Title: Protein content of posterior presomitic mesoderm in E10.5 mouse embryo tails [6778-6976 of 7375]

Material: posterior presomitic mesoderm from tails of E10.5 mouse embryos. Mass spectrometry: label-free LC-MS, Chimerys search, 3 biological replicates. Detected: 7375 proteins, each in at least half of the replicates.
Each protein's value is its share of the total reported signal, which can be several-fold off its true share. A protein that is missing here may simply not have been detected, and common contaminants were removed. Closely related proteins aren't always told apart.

Vwf (von Willebrand factor) [E9QPU1]: 0.86 ppm; Gtpbp8 (GTP-binding protein 8) [Q9CY28]: 0.85 ppm; Serping1 (Plasma protease C1 inhibitor) [P97290]: 0.85 ppm, detected in 2 of 3; Cab39l (Calcium-binding protein 39-like) [Q9DB16]: 0.85 ppm; Bad (Bcl2-associated agonist of cell death) [Q61337]: 0.85 ppm; Castor2 (Cytosolic arginine sensor for mTORC1 subunit 2) [Q8CAB8]: 0.85 ppm; mKIAA0024 (MKIAA0024 protein) [Q6A0E5]: 0.85 ppm, detected in 2 of 3; Kat6a (Histone acetyltransferase) [G3X940]: 0.84 ppm; Mysm1 (Deubiquitinase MYSM1) [Q69Z66]: 0.84 ppm; Ehd3 (EH domain-containing protein 3) [Q9QXY6]: 0.84 ppm, detected in 2 of 3.
Angptl2 (Angiopoietin-related protein 2) [Q9R045]: 0.83 ppm; Pcmtd2 (Protein-L-isoaspartate O-methyltransferase domain-containing protein 2) [Q8BHD8]: 0.83 ppm; Pusl1 (tRNA pseudouridine synthase-like 1) [A2ADA5]: 0.83 ppm; Fam117a (Protein FAM117A) [Q7TNF9]: 0.83 ppm; Zfp869 (Uncharacterized protein) [Q8C0L3]: 0.83 ppm, detected in 2 of 3; Lipe (Hormone-sensitive lipase) [E9Q4M2]: 0.83 ppm; Cox11 (Cytochrome c oxidase assembly protein COX11, mitochondrial) [Q6P8I6]: 0.83 ppm, detected in 2 of 3; Cep152 (Centrosomal protein of 152 kDa) [A2AUM9]: 0.83 ppm; Mtcl3 (Microtubule cross-linking factor 3) [Q6NZL0]: 0.82 ppm; Alg1 (Chitobiosyldiphosphodolichol beta-mannosyltransferase) [Q921Q3]: 0.82 ppm.
Clk4 (Dual specificity protein kinase CLK4) [O35493]: 0.82 ppm; Kif1a (Kinesin-like protein KIF1A) [A0A087WQE8]: 0.82 ppm; C1galt1 (Glycoprotein-N-acetylgalactosamine 3-beta-galactosyltransferase 1) [Q9JJ06]: 0.82 ppm; Cox16 (Cytochrome c oxidase assembly protein COX16 homolog, mitochondrial) [Q9CR63]: 0.82 ppm; Ogg1 (8-oxoguanine DNA-glycosylase 1) [Q3UIL3]: 0.82 ppm; Agpat3 (1-acyl-sn-glycerol-3-phosphate acyltransferase gamma) [Q9D517]: 0.82 ppm, detected in 2 of 3; Ncald (Neurocalcin-delta) [Q91X97]: 0.82 ppm; Kbtbd8 (Kelch repeat and BTB domain-containing protein 8) [Q3UQV5]: 0.82 ppm; Scyl3 (Protein-associating with the carboxyl-terminal domain of ezrin) [Q9DBQ7]: 0.81 ppm; Itgb1bp1 (Integrin beta-1-binding protein 1) [O35671]: 0.81 ppm, detected in 2 of 3.
Nhsl1 (NHS-like protein 1) [Q8CAF4]: 0.81 ppm, detected in 2 of 3; Alg8 (Alpha-1,3-glucosyltransferase) [Q3URN2]: 0.81 ppm; Zic2 (Zinc finger protein ZIC 2) [Q62520]: 0.81 ppm, detected in 2 of 3; Elovl5 (Very long chain fatty acid elongase 5) [Q8BHI7]: 0.81 ppm; Pmm1 (Phosphomannomutase 1) [O35621]: 0.81 ppm; Apbb2 (Amyloid beta precursor protein binding family B member 2) [Q9DBR4]: 0.81 ppm, detected in 2 of 3; Sdc4 (Syndecan) [Q3U5S6]: 0.81 ppm; B3gnt7 (UDP-GlcNAc:betaGal beta-1,3-N-acetylglucosaminyltransferase 7) [Q8K0J2]: 0.81 ppm; Mthfsl (5-formyltetrahydrofolate cyclo-ligase) [L7N466]: 0.8 ppm; Zftraf1 (Zinc finger TRAF-type-containing protein 1) [P0DW87]: 0.8 ppm, detected in 2 of 3.
Msl2 (E3 ubiquitin-protein ligase MSL2) [Q69ZF8]: 0.8 ppm; Gstm7 (Glutathione S-transferase Mu 7) [Q80W21]: 0.8 ppm, detected in 2 of 3; Ankrd27 (VPS9-ankyrin-repeat protein) [C4TGC3]: 0.8 ppm; Fetub (GUGU alpha) [Q6YJU2]: 0.8 ppm, detected in 2 of 3; Znf414 (Zinc finger protein 414) [Q9DCK4]: 0.8 ppm, detected in 2 of 3; Slc9a6 (Sodium/hydrogen exchanger 6) [A1L3P4]: 0.8 ppm; Maml3 (Mastermind-2) [D4QGC2]: 0.79 ppm; Mtif3 (Translation initiation factor IF-3, mitochondrial) [Q9CZD5]: 0.79 ppm, detected in 2 of 3; Zcchc17 (Zinc finger CCHC domain-containing protein 17) [Q9ESX4]: 0.79 ppm; Znf496 (Zinc finger protein 496) [Q5SXI5]: 0.79 ppm.
Ilrun (Protein ILRUN) [Q3TT38]: 0.79 ppm, detected in 2 of 3; Zic5 (Zinc finger protein ZIC 5) [A0A0R4J0E2]: 0.79 ppm, detected in 2 of 3; Mbd2 (Methyl-CpG-binding domain protein 2) [Q9Z2E1]: 0.79 ppm; Smim8 (Small integral membrane protein 8) [Q9CQQ0]: 0.79 ppm, detected in 2 of 3; Cdpf1 (Cysteine-rich DPF motif domain-containing protein 1) [Q8R3A2]: 0.78 ppm; Ndor1 (NADPH-dependent diflavin oxidoreductase 1) [A2AI05]: 0.78 ppm, detected in 2 of 3; Zhx1 (MKIAA4149 protein) [Q5DTL2]: 0.78 ppm; Arhgef39 (Rho guanine nucleotide exchange factor 39) [Q66JY6]: 0.78 ppm, detected in 2 of 3; Malt1 (Mucosa-associated lymphoid tissue lymphoma translocation protein 1 homolog) [Q2TBA3]: 0.78 ppm, detected in 2 of 3; Dcxr (L-xylulose reductase) [Q91X52]: 0.78 ppm, detected in 2 of 3.
Slc29a1 (Putative uncharacterized protein) [Q3UJY1]: 0.78 ppm, detected in 2 of 3; Lrrcc1 (Leucine rich repeat and coiled-coil domain containing 1, isoform CRA_a) [G5E8Y2]: 0.78 ppm; Dstyk (Dual serine/threonine and tyrosine protein kinase) [Q6XUX1]: 0.78 ppm; Adat3 (Probable inactive tRNA-specific adenosine deaminase-like protein 3) [Q6PAT0]: 0.78 ppm; Crat (Carnitine O-acetyltransferase) [P47934]: 0.78 ppm; Slc25a31 (Solute carrier family 25 (Mitochondrial carrier adenine nucleotide translocator), member 31) [B2RTC8]: 0.77 ppm; Kctd9 (BTB/POZ domain-containing protein KCTD9) [E9PUA6]: 0.77 ppm; Laptm4a (Lysosomal-associated transmembrane protein 4A) [E9QLR3]: 0.77 ppm; Rnf138 (E3 ubiquitin-protein ligase RNF138) [Q9CQE0]: 0.77 ppm; Ankrd46 (Ankyrin repeat domain-containing protein 46) [Q8BTZ5]: 0.77 ppm.
Gm28778 (N(6)-L-threonylcarbamoyladenine synthase) [A0A087WSK7]: 0.77 ppm, detected in 2 of 3; Ube2j2 (Ubiquitin-conjugating enzyme E2 J2) [B1ASK8]: 0.77 ppm; Mrnip (MRN complex-interacting protein) [Q9D1F5]: 0.76 ppm; Alg9 (Alpha-1,2-mannosyltransferase ALG9) [Q8VDI9]: 0.76 ppm; Faap100 (Fanconi anemia core complex-associated protein 100) [A2ACJ2]: 0.76 ppm, detected in 2 of 3; Snx11 (Sorting nexin-11) [Q91WL6]: 0.76 ppm, detected in 2 of 3; Hoxd10 (Homeobox protein Hox-D10) [P28359]: 0.76 ppm, detected in 2 of 3; Nudt12 (NAD-capped RNA hydrolase NUDT12) [Q9DCN1]: 0.76 ppm; Zfp580 (Zinc finger protein 580) [A0A140LJI2]: 0.76 ppm; Tatdn3 (Putative deoxyribonuclease TATDN3) [E9QL22]: 0.76 ppm.
Foxo1 (Forkhead box protein O1) [Q9R1E0]: 0.76 ppm; Rpl13-ps3 (60S ribosomal protein L13) [A0A140T8K8]: 0.76 ppm, detected in 2 of 3; Pik3cb (Phosphatidylinositol 4,5-bisphosphate 3-kinase catalytic subunit beta isoform) [Q8BTI9]: 0.76 ppm; Cep63 (Centrosomal protein 63) [U5KVR9]: 0.76 ppm; Slc7a7 (Y+L amino acid transporter 1) [Q9Z1K8]: 0.76 ppm, detected in 2 of 3; Mast4 (Microtubule-associated serine/threonine-protein kinase 4) [Q811L6]: 0.75 ppm; Tada2b (Transcriptional adapter) [D3Z4Z0]: 0.75 ppm; Alkbh3 (Alpha-ketoglutarate-dependent dioxygenase alkB homolog 3) [Q8K1E6]: 0.75 ppm; Ercc6 (DNA excision repair protein ERCC-6) [F8VPZ5]: 0.75 ppm; Mindy3 (Ubiquitin carboxyl-terminal hydrolase MINDY-3) [Q9CV28]: 0.75 ppm.
Golga1 (Golgin subfamily A member 1) [Q9CW79]: 0.75 ppm; Atp9a (Phospholipid-transporting ATPase) [Q6DI68]: 0.75 ppm; Spin4 (Spindlin-4) [Q8K1L2]: 0.75 ppm; Uxt (Protein UXT) [Q9WTZ0]: 0.75 ppm, detected in 2 of 3; Chchd7 (Coiled-coil-helix-coiled-coil-helix domain-containing protein 7) [Q8K2Q5]: 0.75 ppm, detected in 2 of 3; Tvp23b (Golgi apparatus membrane protein TVP23 homolog B) [Q9D8T4]: 0.74 ppm; Six5 (Homeobox protein SIX5) [P70178]: 0.74 ppm, detected in 2 of 3; Znf263 (Zinc finger protein 263) [Q8CF60]: 0.74 ppm; Ppp1r35 (Protein phosphatase 1 regulatory subunit 35) [Q9D8C8]: 0.74 ppm, detected in 2 of 3; Notch3 (Neurogenic locus notch homolog protein 3) [Q61982]: 0.74 ppm.
Rnf5 (E3 ubiquitin-protein ligase RNF5) [O35445]: 0.74 ppm; mKIAA1402 (Hexosyltransferase) [Q80TE1]: 0.74 ppm; Kank4 (KN motif and ankyrin repeat domain-containing protein 4) [Q6P9J5]: 0.74 ppm; Slit2 (Slit homolog 2 protein) [G3UYX7]: 0.74 ppm; Lipt2 (Octanoyl-[acyl-carrier-protein]:protein N-octanoyltransferase LIPT2, mitochondrial) [Q9D009]: 0.74 ppm; Noct (Nocturnin) [O35710]: 0.74 ppm, detected in 2 of 3; Cers6 (Ceramide synthase 6) [H3BL08]: 0.74 ppm; Fem1c (Fem-1 homolog c (C.elegans)) [B2RRW5]: 0.74 ppm, detected in 2 of 3; Cenps (Apoptosis-inducing, TAF9-like domain 1) [B2KFX4]: 0.74 ppm; Rex1bd (Required for excision 1-B domain-containing protein) [Q9CYZ6]: 0.74 ppm.
Wdfy1 (WD repeat and FYVE domain-containing protein 1) [E9Q4P1]: 0.73 ppm, detected in 2 of 3; Psd3 (PH and SEC7 domain-containing protein 3) [Q2PFD7]: 0.73 ppm; Klhl20 (Kelch-like protein 20) [Q8VCK5]: 0.72 ppm, detected in 2 of 3; Ifrd1 (Interferon-related developmental regulator 1) [P19182]: 0.72 ppm; Serpina1e (Alpha-1-antitrypsin 1-5) [Q00898]: 0.72 ppm, detected in 2 of 3; COA4 (Cytochrome c oxidase assembly factor 4 homolog, mitochondrial) [Q8BT51]: 0.72 ppm, detected in 2 of 3; Hmgl6 (HMG-L6) [Q8CH24]: 0.72 ppm, detected in 2 of 3; Pex26 (Peroxisome assembly protein 26) [Q8BGI5]: 0.72 ppm; Taf1a (Putative uncharacterized protein) [Q3V054]: 0.71 ppm; Hus1 (Checkpoint protein HUS1) [Q8BQY8]: 0.71 ppm.
Tubb1 (Tubulin beta-1 chain) [A2AQ07]: 0.71 ppm, detected in 2 of 3; Capn15 (Calpain-15) [A0A1D5RLS3]: 0.71 ppm, detected in 2 of 3; Sgk3 (Putative uncharacterized protein) [Q3U9B2]: 0.71 ppm; Stom (Stomatin) [P54116]: 0.71 ppm; Tstd3 (Thiosulfate sulfurtransferase/rhodanese-like domain-containing protein 3) [Q9D0B5]: 0.71 ppm, detected in 2 of 3; Lyn (Tyrosine-protein kinase) [Q3TCS3]: 0.71 ppm; Ccnjl (Cyclin-J-like protein) [Q5SRT8]: 0.7 ppm, detected in 2 of 3; Dapk1 (Death-associated protein kinase 1) [Q80YE7]: 0.7 ppm; Tmem160 (Transmembrane protein 160) [Q9D938]: 0.7 ppm; Taf1c (Putative uncharacterized protein) [Q3U0N4]: 0.7 ppm, detected in 2 of 3.
Megf8 (Multiple epidermal growth factor-like domains protein 8) [P60882]: 0.7 ppm, detected in 2 of 3; Phospho2 (Pyridoxal phosphate phosphatase PHOSPHO2) [Q9D9M5]: 0.7 ppm, detected in 2 of 3; Hlcs (Biotin--protein ligase) [Q920N2]: 0.7 ppm; Plekhj1 (Pleckstrin homology domain-containing family J member 1) [Q9D240]: 0.7 ppm; Tbc1d32 (Protein broad-minded) [Q3URV1]: 0.69 ppm; Rfx7 (DNA-binding protein RFX7) [F8VPJ6]: 0.69 ppm; Srek1ip1 (Protein SREK1IP1) [Q4V9W2]: 0.69 ppm; Wdr13 (Memory-related protein) [Q8K412]: 0.69 ppm; Foxd1 (Forkhead box protein D1) [Q61345]: 0.69 ppm, detected in 2 of 3; Rhbdd3 (Rhomboid domain-containing protein 3) [Q8BP97]: 0.69 ppm, detected in 2 of 3.
Kbtbd7 (Kelch repeat and BTB (POZ) domain-containing 7) [G5E8C2]: 0.69 ppm; Aggf1 (Angiogenic factor with G patch and FHA domains 1) [Q7TN31]: 0.69 ppm, detected in 2 of 3; Nefl (Neurofilament light polypeptide) [P08551]: 0.69 ppm; Cep162 (Uncharacterized protein) [B9EKT8]: 0.69 ppm; Ccnd3 (MCG15576, isoform CRA_a) [Q3TSW4]: 0.69 ppm; Pgs1 (CDP-diacylglycerol--glycerol-3-phosphate 3-phosphatidyltransferase, mitochondrial) [Q8BHF7]: 0.69 ppm; Mterf2 (Transcription termination factor 2, mitochondrial) [Q8BKY8]: 0.69 ppm; Nudt7 (Peroxisomal coenzyme A diphosphatase NUDT7) [Q99P30]: 0.69 ppm; Crtc1 (CREB-regulated transcription coactivator 1) [Q68ED7]: 0.68 ppm, detected in 2 of 3; Lrrc49 (Leucine-rich repeat-containing protein 49) [E9QM16]: 0.68 ppm.
Ggcx (Gamma-glutamyl carboxylase) [B2RS80]: 0.68 ppm; Kbtbd4 (Kelch repeat and BTB domain-containing protein 4) [Q8R179]: 0.68 ppm, detected in 2 of 3; Bmpr1a (Bone morphogenetic protein receptor type-1A) [P36895]: 0.68 ppm; Stard4 (Putative uncharacterized protein) [Q80SX0]: 0.68 ppm, detected in 2 of 3; Tmem231 (Transmembrane protein 231) [Q3U284]: 0.68 ppm; Q8BGC1 (UPF0489 protein C5orf22 homolog): 0.67 ppm; Fkrp (Putative uncharacterized protein) [Q3THE8]: 0.67 ppm; Acad12 (Acyl-Coenzyme A dehydrogenase family, member 12) [D3Z7X0]: 0.67 ppm; Senp5 (Sentrin-specific protease 5) [Q6NXL6]: 0.67 ppm; Znf800 (Zinc finger protein 800) [Q0VEE6]: 0.67 ppm.
Cdc42ep1 (Cdc42 effector protein 1) [A0A0R4J0S1]: 0.67 ppm, detected in 2 of 3; Nckap5l (Nck-associated protein 5-like) [Q6GQX2]: 0.66 ppm; Kcnab3 (Putative uncharacterized protein) [Q8BQX9]: 0.66 ppm; Fhdc1 (FH2 domain-containing protein 1) [Q3ULZ2]: 0.66 ppm; Trim36 (E3 ubiquitin-protein ligase Trim36) [Q80WG7]: 0.66 ppm; Nat2 (Arylamine N-acetyltransferase 2) [Q78ZC4]: 0.66 ppm; Sppl3 (Signal peptide peptidase 3) [Q5RJH9]: 0.66 ppm; Retreg2 (Reticulophagy regulator 2) [Q6NS82]: 0.66 ppm; Mospd1 (Putative uncharacterized protein) [Q3UT40]: 0.66 ppm; Xirp2 (Xin actin-binding repeat-containing protein 2) [Q4U4S6]: 0.66 ppm, detected in 2 of 3.
Arhgap18 (Rho GTPase-activating protein 18) [Q8K0Q5]: 0.65 ppm; Fat4 (Protocadherin Fat 4) [Q2PZL6]: 0.65 ppm; Kptn (Kaptin) [G3X8R1]: 0.65 ppm; Ntn1 (Netrin-1) [O09118]: 0.65 ppm, detected in 2 of 3; Scube3 (Signal peptide, CUB and EGF-like domain-containing protein 3) [Q66PY1]: 0.65 ppm; Supt20 (Suppressor of Ty 20) [A0A0G2JGY6]: 0.65 ppm, detected in 2 of 3; Gpatch2 (G patch domain-containing protein 2) [Q7TQC7]: 0.65 ppm; Cda (Cytidine deaminase) [P56389]: 0.64 ppm; Fbn1 (Fibrillin-1) [Q61554]: 0.64 ppm, detected in 2 of 3; Rnf4 (Putative uncharacterized protein) [Q3ULB8]: 0.64 ppm.
Apcdd1 (Protein APCDD1) [Q3U128]: 0.64 ppm; Akr1c13 (MKIAA4014 protein) [Q571M4]: 0.64 ppm; Dhdh (Dhdh protein) [Q8K0E9]: 0.64 ppm, detected in 2 of 3; Tmem126b (Complex I assembly factor TMEM126B, mitochondrial) [Q9D1R1]: 0.64 ppm, detected in 2 of 3; Ggnbp2 (Gametogenetin-binding protein 2) [Q5SV77]: 0.64 ppm; Zfp292 (Zinc finger protein 292) [Q9Z2U2]: 0.63 ppm; Supt3 (Transcription initiation protein SPT3 homolog) [Q8BU36]: 0.63 ppm, detected in 2 of 3; Thsd4 (Thrombospondin type-1 domain-containing protein 4) [Q3UTY6]: 0.63 ppm; Arap3 (Arf-GAP with Rho-GAP domain, ANK repeat and PH domain-containing protein 3) [Q8R5G7]: 0.63 ppm; Ift20 (Intraflagellar transport protein 20 homolog) [Q61025]: 0.63 ppm, detected in 2 of 3.
Bmpr2 (Bone morphogenetic protein receptor type-2) [O35607]: 0.62 ppm; Lrr1 (Leucine-rich repeat protein 1) [D3YY91]: 0.62 ppm; Map7d2 (MAP7 domain-containing protein 2) [A2AG50]: 0.62 ppm; Evpl (Envoplakin) [Q9D952]: 0.62 ppm; Gpsm2 (G-protein-signaling modulator 2) [Q8VDU0]: 0.62 ppm; Itih2 (Inter-alpha trypsin inhibitor, heavy chain 2) [G3X977]: 0.61 ppm, detected in 2 of 3; Antxr2 (Putative uncharacterized protein) [Q3TCL6]: 0.61 ppm; Q91WE4 (UPF0729 protein C18orf32 homolog): 0.61 ppm; Wnt6 (Protein Wnt-6) [P22727]: 0.61 ppm.